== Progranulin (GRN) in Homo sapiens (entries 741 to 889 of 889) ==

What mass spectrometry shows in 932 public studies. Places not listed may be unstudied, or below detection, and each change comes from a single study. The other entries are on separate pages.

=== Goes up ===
day 21 neural stem cells vs day 0 iPSCs — 3D neural stem cell spheroids derived from human SBAD2 iPSCs by neural induction vs human SBAD2 induced pluripotent stem cells — 1.8-fold (n=5)
EZH2 inhibitor vs DMSO — human OCI-Ly18 diffuse large B cell lymphoma cells — 1.6-fold (n=4)
DOT1L inhibitor plus EZH2 inhibitor vs DMSO — human OCI-Ly18 diffuse large B cell lymphoma cells — 1.9-fold (n=4)
DOT1L inhibitor plus EZH2 inhibitor vs DMSO — human OCI-Ly8 diffuse large B cell lymphoma cells — 1.6-fold (n=4)
MEK inhibitor (72 h) vs DMSO — human high-grade serous ovarian cancer cells — 1.5-fold (n=3)
RMC-7977 (168 h) vs DMSO — human PANC-1 pancreatic cancer cells — 2.8-fold (n=3)
5 uM brequinar (24 h) vs DMSO — human PaTu-8988T pancreatic cancer cells — 1.6-fold (n=3)
PC3 prostate cancer cells vs benign RWPE-1 cells, both in MEM — human PC3 prostate cancer cells vs human RWPE-1 benign prostate epithelial cells — 1.7-fold (n=3)
IL-1β priming vs unprimed — conditioned medium of placenta-derived mesenchymal stromal cells from human donors — 2-fold (n=3)
METTL1 knockout vs control — human prostate cancer cell line clones edited with CRISPR-Cas9 — 1.6-fold (n=8)
ZNF217 knockout vs wild type — human RC-K8 lymphoma cell clones — 1.4-fold (n=4)
day 3 vs day 0 of neuronal induction, 2D culture — human ReNcell neural stem cells differentiated into neurons — 1.7-fold (n=2)
day 8 vs day 0 of neuronal induction, 2D culture — human ReNcell neural stem cells differentiated into neurons — 1.5-fold (n=2)
day 18 vs day 0 of neuronal induction, 2D culture — human ReNcell neural stem cells differentiated into neurons — 2.1-fold (n=2)
day 3 vs day 0 of neuronal induction, 3D culture — human ReNcell neural stem cells differentiated into neurons — 1.9-fold (n=2)
FLCN knockout vs FLCN wild-type — human RPTEC/TERT1 renal proximal tubular epithelial cells — 2.2-fold (n=3)
differentiated vs undifferentiated, wild type — human SH-SY5Y neuroblastoma cells — quantified only in Diff WT (n=3)
retinoic acid in 10% FBS for 6 days vs undifferentiated — human SH-SY5Y neuroblastoma cells — 2.4-fold (n=3)
retinoic acid then retinoic acid plus TPA in 10% FBS for 6 days vs undifferentiated — human SH-SY5Y neuroblastoma cells — 3.2-fold (n=3)
retinoic acid in 3% FBS for 6 days vs undifferentiated — human SH-SY5Y neuroblastoma cells — 2.3-fold (n=3)
retinoic acid then retinoic acid plus TPA in 3% FBS for 6 days vs undifferentiated — human SH-SY5Y neuroblastoma cells — 2.3-fold (n=3)
differentiation for 10 days vs undifferentiated, wild type — human SH-SY5Y neuroblastoma cells — 2.8-fold (n=3)
abrocitinib 4 weeks vs before treatment, lesional skin — skin tape strips from adults with moderate-to-severe atopic dermatitis, abrocitinib arm — 2.6-fold (n=11)
CDS2 knockout vs control sgRNA — human SK-MEL-2 melanoma cells — 1.9-fold (n=4)
PMA-differentiated M0 macrophages vs undifferentiated THP-1 monocytes — PMA-differentiated human THP-1 macrophages vs human THP-1 cells — 2.2-fold (n=3)
tRNALeu(TAA) transfection vs no tRNA, both with 100 nM camptothecin — human TOV-112D ovarian cancer cells treated with transfection reagent — 2-fold (n=3)
2% DMSO vs N2B27 medium without DMSO — human naive pluripotent stem cells differentiated in 2D culture toward trophectoderm — 2.1-fold
DYRK1A knockdown (doxycycline 72 h) vs same cells without doxycycline — human U251 glioblastoma cells carrying doxycycline-inducible shRNA — 1.7-fold (n=3)
temozolomide for 13 days vs untreated — human U251 glioblastoma cells under continuous temozolomide treatment — 1.6-fold (n=5)
Nutlin-3a (24 h) vs DMSO, in parental cells — human U2OS osteosarcoma cells — 2.7-fold (n=10)
Nutlin-3a (24 h) vs DMSO, in RFX7 knock-out cells — human U2OS osteosarcoma cells — 2-fold (n=10)
etoposide-resistant WERI-ETOR vs parental WERI-RB1 — human WERI-RB1 retinoblastoma cells — 2.5-fold (n=5)
GRASP55 knockout vs wild type — secreted proteins in culture medium of human WI-26 fibroblasts — 3.4-fold (n=4)
aging vs control — human WI-38 fibroblast cells — 2.5-fold

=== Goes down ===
22Rv1 prostate cancer cells vs benign RWPE-1 cells, both in MEM — human 22Rv1 prostate cancer cells vs human RWPE-1 benign prostate epithelial cells — 2.9-fold (n=3)
Entamoeba histolytica infection vs uninfected — 3D intestinal tissue model of human colon — 4.4-fold (n=3)
A. baumannii outer membrane vesicles (100 μg/ml, 3 h) vs PBS — human A549 lung epithelial cells — 2.8-fold (n=5)
influenza A virus infection (18 h) vs mock — human A549 cells — 1.7-fold (n=3)
quiescent (G0) vs cycling (G1) — human acute myeloid leukemia cells sorted by cell-cycle state — 1.7-fold (n=3)
50 µM morphine (24 h) vs untreated — primary human brain microvascular endothelial cells grown in culture — 1.5-fold (n=3)
50 µM morphine (24 h) vs untreated — extracellular vesicles released by primary human brain microvascular endothelial cells grown in culture — 1.7-fold (n=3)
SARS-CoV infection vs mock, both vehicle-treated — primary normal human bronchial epithelial cells (NHBE) grown in culture — 1.6-fold (n=6)
SARS-CoV-2 infection vs mock, both vehicle-treated — primary normal human bronchial epithelial cells (NHBE) grown in culture — 1.5-fold (n=6)
BT-549 triple-negative breast cancer cells vs non-tumorigenic MCF-10A cells — human BT-549 breast cancer cells vs human MCF-10A breast epithelial cells — 14-fold (n=9)
3D culture vs 2D culture — human C3A hepatocellular carcinoma cells — 2.4-fold (n=3)
SARS-CoV-2 infection (24 h) vs mock — human Calu-3 cells — 3-fold (n=3)
development group (neonates and infants) vs children and adults — brain microvessels isolated from post-mortem human cortex — 3.2-fold (n=10)
cysteine vs untreated — human cultured cells — 1.9-fold (n=3)
100 µM vemurafenib vs DMSO control (1 h) — cultured human dermal microvascular endothelial cells from foreskin — 1.3-fold (n=3)
active eosinophilic esophagitis vs controls without active disease — esophageal biopsies from people — 1.6-fold (n=15)
ATP5MG-tFT vs ILE-Deg-tFT expression — human HEK293 Flp-In T-REx cells — quantified only in ILE-Deg-tFT (n=4)
BI03058451 (1 µM, 24 h) vs DMSO — human HEK293 cells — 3-fold (n=3)
cycloheximide (100 µg/ml, 24 h) vs DMSO — human HEK293 cells — 2.6-fold (n=3)
CC-885 (1 µM, 24 h) vs DMSO — human HEK293 cells — 2.6-fold (n=3)
COX6B1 knockout vs wild type — human HEK293 cells — 2.5-fold (n=3)
hypoxia (1% O2, 1 week) vs normoxia (21% O2) — human HEK293 wild-type cells — 1.6-fold (n=3)
doxycycline-induced AFG3L2 E408Q vs uninduced (DMSO) — human HEK cells with inducible His-tagged AFG3L2 — 1.5-fold (n=5)
doxycycline-induced SPG7 E409Q vs uninduced (DMSO) — human HEK cells with inducible His-tagged SPG7 — 2.2-fold (n=5)
TSPAN2 overexpression vs CD63 overexpression — extracellular vesicles from human HEK-293T cells — quantified only in CD63 (n=3)
diclofenac plus interleukin-6 vs interleukin-6 alone — human HepG2 hepatoma cells — 2.6-fold (n=3)
diclofenac vs DMSO vehicle — human HepG2 hepatoma cells — 3.1-fold (n=3)
vaccinia virus 18 h vs 18 h mock — human HFFF-TERT fibroblasts — 1.4-fold (n=3)
narciclasine (24 h) vs DMSO — human HMC3 microglial cells — 1.8-fold (n=3)
MERS-CoV infection (24 h) vs mock — human Huh7 hepatoma cells — 2-fold (n=3)
5 uM alpha-amanitin (24 h) vs DMSO control — secretome (conditioned medium) of human Huh-7 cells — 1.7-fold (n=2)
Ngn2-induced neurons (18 days) vs hiPSCs — human hiPSC-derived Ngn2-induced neurons vs human hiPSCs — 3.9-fold (n=2)
iPSC 201B7 vs parental dermal fibroblasts — human induced pluripotent stem cells 201B7 vs human dermal fibroblasts HDF1388 in culture — 2.2-fold (n=3)
IFNγ plus LPS (48 h) vs untreated — macrophages differentiated from human induced pluripotent stem cells — 1.7-fold (n=3)
IFNγ plus LPS vs IL-4 (48 h) — macrophages differentiated from human induced pluripotent stem cells — 1.7-fold (n=3)
day 7 of neuronal differentiation vs undifferentiated iPSCs — human KOLF2.1J iPSCs differentiated into neurons in culture — 1.9-fold (n=5)
day 28 of neuronal differentiation vs undifferentiated iPSCs — human KOLF2.1J iPSCs differentiated into neurons in culture — 1.9-fold (n=5)
chronic BRAF-inhibitor resistant vs parental, both DMSO-treated — human K029A melanoma cells — 1.7-fold (n=3)
pitavastatin plus GGPP vs pitavastatin alone, in BRAF-inhibitor resistant cells — human K029A melanoma cells — 2.2-fold (n=3)
LNCaP prostate cancer cells vs benign RWPE-1 cells, both in MEM — human LNCaP prostate cancer cells vs human RWPE-1 benign prostate epithelial cells — 5.9-fold (n=3)
idiopathic pulmonary fibrosis vs non-ILD control — soluble protein fraction of human lung tissue — 4.2-fold (n=5)
ruxolitinib vs untreated, both in hypoxia (1% O2) — mitochondria isolated from human MCF-7 cells — 1.7-fold
human plasma-like medium vs conventional DMEM, both in 2D culture — human MCF-7 breast cancer cells — 2.1-fold (n=4)
cisplatin-resistant vs cisplatin-sensitive — human MDA-MB-231 triple-negative breast cancer cells — 1.8-fold (n=3)
Melbourne Medium vs conventional DMEM, both in 2D culture — human MDA-MB-231 breast cancer cells — 2.9-fold (n=4)
TR-57 (150 nM, 48 h) vs DMSO vehicle — human MDA-MB-231 triple-negative breast cancer cells — 1.5-fold (n=11)
PMA vs untreated — human MO3.13 oligodendroglial cell line — 2.1-fold (n=3)
M1 polarization (LPS + IFN-gamma) vs M2 polarization (IL-4 + IL-13) — in vitro polarized macrophages derived from blood monocytes of healthy donors — 2.1-fold (n=3)
PAR2 agonist AC 264613 (100 µM, 3 h) vs untreated — neutrophil extracellular traps released by human blood neutrophils — 4-fold (n=3)
vvDD-IL15 vaccinia virus infection vs mock — human PANC-1 pancreatic carcinoma cells — 1.3-fold (n=4)
SHP099 vs DMSO — conditioned medium of human pancreatic stellate cells — 1.7-fold (n=3)
5 uM brequinar (7 days) vs DMSO — human PaTu-8902 pancreatic cancer cells — 1.3-fold (n=3)
48 h after enzymatic dissociation vs undissociated monolayer — human induced pluripotent stem cell-derived retinal pigment epithelium monolayers — 1.4-fold (n=3)
enlarged cells vs contact-inhibited cells, both in palbociclib for 6 days — human RPE1 cells arrested in G1 with palbociclib — 1.4-fold (n=3)
KSFM vs MEM culture medium in RWPE-1 cells — human RWPE-1 benign prostate epithelial cells — 2.4-fold (n=3)
7 days after wounding vs 1 day after wounding — full-thickness skin biopsies from leg wounds of healthy older adults — 1.5-fold (n=14)
SW620 vs SW480 cells — human SW620 colorectal adenocarcinoma cells vs human SW480 colorectal adenocarcinoma cells — 1.5-fold (n=3)
chronic vs acute stimulation at day 6 — in vitro stimulated primary human T cells — 3.4-fold (n=3)
TNF plus cycloheximide (24 h) vs before treatment — culture supernatant of human THP-1 cells — 1.7-fold (n=4)
MVA infection (4 h) vs mock-infected (4 h) — PMA-differentiated human THP-1 macrophages — 1.8-fold (n=2)
MVA infection (12 h) vs mock-infected (12 h) — PMA-differentiated human THP-1 macrophages — 1.6-fold (n=2)
MVA infection with cytosine arabinoside (12 h) vs mock-infected (12 h) — PMA-differentiated human THP-1 macrophages — 1.6-fold (n=2)
10 µM ALGERNON (72 h) vs untreated — human U251 glioblastoma cells — 1.6-fold (n=3)
temozolomide for 6 days vs untreated — human U251 glioblastoma cells under continuous temozolomide treatment — 2.5-fold (n=5)
TNF plus Smac mimetic plus IDN-6556 (7 h) vs untreated — culture supernatant of human U937 cells — 4.6-fold (n=4)
CKD stage 3 vs healthy controls — urine of adult people — 5.4-fold (n=6)
CKD stage 5 vs healthy controls — urine of adult people — 5.5-fold (n=6)
endometrial cancer vs symptomatic controls without cancer — voided urine of symptomatic post-menopausal women — 1.9-fold (n=49)

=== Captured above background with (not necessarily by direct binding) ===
HA-calnexin pull-down vs HA tag alone, mock-infected — anti-HA pull-downs from human A549 cells constitutively expressing HA-tagged proteins — quantified only in CNX mock (n=4)
TMEM192-HA Lyso-IP of wild type cells vs cells without HA tag — anti-HA Lyso-IP from human ARPE19 cells — 3.2-fold (n=4)
full-length MKLP2-GFP pull-down vs GFP alone — GFP pull-downs from human cells — quantified only in MKLP2 full-length (n=3)
LNA phosphorothioate SSO pull-down vs beads alone — streptavidin bead pull-downs from lysates of differentiated human KM571 muscle cells — quantified only in LNA SSO (n=3)
tcDNA TSB-C1 pull-down vs beads alone — streptavidin bead pull-downs from lysates of differentiated human KM571 muscle cells — quantified only in tcDNA TSB-C1 (n=3)
tcDNA TSB-T3 pull-down vs beads alone — streptavidin bead pull-downs from lysates of differentiated human KM571 muscle cells — quantified only in tcDNA TSB-T3 (n=3)
HA lysosome IP vs FLAG control IP, both DMSO-treated — lysosome immunoprecipitates (LysoIP, HA-tagged) from patient-derived glioblastoma stem-like cells vs FLAG-tag control immunoprecipitates from patient-derived glioblastoma stem-like cells — quantified only in HA DMSO (n=4)
HA lysosome IP vs FLAG control IP, both mepazine-treated — lysosome immunoprecipitates (LysoIP, HA-tagged) from patient-derived glioblastoma stem-like cells vs FLAG-tag control immunoprecipitates from patient-derived glioblastoma stem-like cells — quantified only in HA mepazine (n=4)
RPN11-tag pull-down vs untagged wild-type control, both crosslinked — streptavidin pull-downs from human HCT116 cells — quantified only in RPN11 bait (n=2)
wild-type GATAD1 pull-down vs non-induced control — anti-FLAG pull-downs from human Flp-In T-REx HEK-293 cells expressing BirA-FLAG-GATAD1 — 2-fold (n=3)
Halo-SAP25 1-200 pull-down vs Halo alone — Halo-tag affinity purifications from transiently transfected human 293T cells — quantified only in SAP25 1-200 (n=2)
Halo-SAP25 del110-119 pull-down vs Halo alone — Halo-tag affinity purifications from transiently transfected human 293T cells — quantified only in SAP25 del110-119 (n=3)
Halo-SAP25 LL149-150AA pull-down vs Halo alone — Halo-tag affinity purifications from transiently transfected human 293T cells — quantified only in SAP25 LL149-150AA (n=3)
wild-type URI1-FLAG pull-down vs empty FLAG vector — anti-FLAG pull-downs from human HEK293T cells — 3.7-fold (n=3)
biotinylated glycoproteins vs non-biotinylated background, parental cells — culture medium of human 293T cells — quantified only in PAR secretome (n=4)
biotinylated glycoproteins vs non-biotinylated background, TECPR2 mutant cells — culture medium of human 293T cells — quantified only in MUT secretome (n=4)
3xFLAG-DIDO1 pull-down vs empty vector — anti-FLAG pull-downs from human HEK293T cells transiently transfected with 3xFLAG constructs — 8.9-fold (n=3)
3xFLAG-DIDO2 pull-down vs empty vector — anti-FLAG pull-downs from human HEK293T cells transiently transfected with 3xFLAG constructs — 3-fold (n=3)
3xFLAG-DIDO3 pull-down vs empty vector — anti-FLAG pull-downs from human HEK293T cells transiently transfected with 3xFLAG constructs — 5.7-fold (n=3)
3xFLAG-DIDO3 ΔSPOC pull-down vs empty vector — anti-FLAG pull-downs from human HEK293T cells transiently transfected with 3xFLAG constructs — 6.3-fold (n=3)
NUDT5-3xFlag pull-down vs untagged control pull-down — anti-FLAG pull-downs from human HEK293T cells — 3.6-fold (n=3, technical repeats)
NUDT5 Y74F-3xFlag pull-down vs untagged control pull-down — anti-FLAG pull-downs from human HEK293T cells — 4.6-fold (n=3, technical repeats)
FLAG-KBP1 pull-down vs empty vector — anti-FLAG pull-downs from human HKE3 cells — 3.2-fold (n=7)
MBD3-3xFLAG pull-down vs untagged control pull-down — anti-FLAG pull-downs from nuclear extract of human induced pluripotent stem cells — quantified only in MBD3-FLAG (n=3)
CDK5RAP2 pull-down vs no-antibody control, both nocodazole-treated — centrosome-bait immunoprecipitates from iPSC-derived human neural stem cells (day 15) — quantified only in CDK5RAP2 nocodazole (n=4)
Flag-VHL pull-down vs control pull-down — anti-FLAG pull-downs from human RCC4 cells — quantified only in Flag-VHL (n=3)
Flag-Tet2CD pull-down vs empty vector pull-down — anti-FLAG pull-downs from human SW480 colon cancer cells — quantified only in SW480 Tet2CD (n=3, technical repeats)

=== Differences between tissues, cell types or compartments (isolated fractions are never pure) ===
late vs early endosomes, infected without amphotericin B — Homo sapiens A549 cells — 3.6-fold lower (n=3)
blood outgrowth endothelial cells vs umbilical vein endothelial cells, both untreated — Homo sapiens — 2.4-fold higher (n=3)
exomeres vs extracellular vesicle pellet, 2D culture — conditioned medium of human DiFi colorectal cancer cells — 9.8-fold higher (n=3)
supermeres vs extracellular vesicle pellet, 2D culture — conditioned medium of human DiFi colorectal cancer cells — 12-fold higher (n=3)
embryonic stem cells vs foreskin fibroblasts — Homo sapiens — quantified only in Fibroblasts (n=3)
fibroblasts vs iPSCs — Homo sapiens — 2.9-fold higher (n=3)
nuclear fraction vs cytoplasmic fraction — Homo sapiens HEK293F cells — 12-fold higher (n=4)
hepatic stellate cells vs hepatocytes — Homo sapiens — 9.6-fold higher (n=3)
HT-29 cells vs iPSCs — Homo sapiens — 2.3-fold higher (n=3)
HUVECs vs iPSCs — Homo sapiens — 5.1-fold higher (n=3)
liver sinusoidal endothelial cells vs hepatocytes — Homo sapiens — 3-fold higher (n=3)
low-density vs normal-density neutrophils, both after surgery — Homo sapiens — 2.9-fold lower (n=4)
MoVes vs small EVs — extracellular vesicles from human MDA-MB-231 breast cancer cells — 4.7-fold higher (n=3)
SCC-25 cells vs HSC-6 cells — Homo sapiens — 2.9-fold higher (n=3)
skull vs pelvis — Homo sapiens — 3.1-fold lower (n=15)
skull vs vertebra — Homo sapiens — 1.7-fold lower (n=15)

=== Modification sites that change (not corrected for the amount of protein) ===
S435 phosphorylation (P28799): DYRK1A(WT)-SFB overexpression vs parental — human RPE-1 retinal pigment epithelial cells — 1.7-fold lower (n=4)
S435 phosphorylation (P28799): kinase-dead DYRK1A(K188R)-SFB vs wild-type DYRK1A-SFB overexpression — human RPE-1 retinal pigment epithelial cells — 1.7-fold higher (n=4)
S437 phosphorylation (P28799): DYRK1B-SFB overexpression (doxycycline, 36 h) vs DYRK1B control line — human RPE1 epithelial cells — 4.4-fold higher (n=2)